**NETO1 (Neuropilin and tolloid-like protein 1), Homo sapiens**

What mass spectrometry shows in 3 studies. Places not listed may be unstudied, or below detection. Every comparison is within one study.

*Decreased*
• compound T (48 h) vs DMSO [human LNCaP cells]: 2.5-fold (n=3)

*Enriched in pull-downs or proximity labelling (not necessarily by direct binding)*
• nanoparticle set B enrichment vs no nanoparticles [human cerebrospinal fluid peptides in the flow-through of mixed-mode anion exchange glycopeptide enrichment]: quantified only in Nanoparticle B (n=2)

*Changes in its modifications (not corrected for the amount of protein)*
• S520 phosphorylation (Q8TDF5): 10% serum (10 min) vs untreated [human ML-1 cells]: 17-fold lower (n=4)